Title: PGL/p-HBAD biosynthesis rhamnosyltransferase (Rv2962c) in Mycobacterium tuberculosis [P9WN09]

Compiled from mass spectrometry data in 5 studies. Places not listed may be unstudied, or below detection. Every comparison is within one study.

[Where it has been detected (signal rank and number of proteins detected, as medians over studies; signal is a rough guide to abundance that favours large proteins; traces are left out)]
  cultured cells: #1400 of 2500 (5 studies, 1300 to 1500)

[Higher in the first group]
  Mycobacterium tuberculosis H37Ra cells grown in 7H9 medium with OADC | corramycin (0.125x MIC, 5 d) vs DMSO | 1.8-fold (n=4)

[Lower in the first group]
  cell lysate of Mycobacterium tuberculosis clinical isolate S169 cultures | acid stress pH 4.5 vs pH 6.5 | 1.6-fold (n=3)